## APZ42_022228 (Vesicle-fusing ATPase), Daphnia magna [A0A164W5F2]

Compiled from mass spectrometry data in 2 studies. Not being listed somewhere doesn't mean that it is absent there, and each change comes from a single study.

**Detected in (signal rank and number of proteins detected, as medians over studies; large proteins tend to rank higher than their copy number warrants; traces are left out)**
whole body [rank 1200 of 4400 (1 study)]
gut [rank 1700 of 5000 (1 study)]
whole organism [rank 1300 of 2300 (1 study)]